== BT_0789 Malonyl CoA-acyl carrier protein transacylase (EC 2.3.1.39) in Bacteroides thetaiotaomicron ==

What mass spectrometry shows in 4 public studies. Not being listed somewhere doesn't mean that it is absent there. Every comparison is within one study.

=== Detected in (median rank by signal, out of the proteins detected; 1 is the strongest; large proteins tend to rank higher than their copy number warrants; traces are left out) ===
cultured cells (Bacteroides thetaiotaomicron with Agathobacter rectalis) [rank 12 of 2000 (1 study)]
cultured cells [rank 170 of 1900 (4 studies, 21 to 390)]

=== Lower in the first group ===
whole cells of Bacteroides thetaiotaomicron VPI-5482; BT1221 (G6PDH) deletion vs wild type: 1.8-fold (n=6)
whole cells of Bacteroides thetaiotaomicron VPI-5482; rokA (glucokinase) deletion vs wild type: 2.2-fold (n=5)
whole cells of Bacteroides thetaiotaomicron VPI-5482; rokA deletion in ppGpp0 background vs ppGpp0 alone: 2.3-fold (n=6)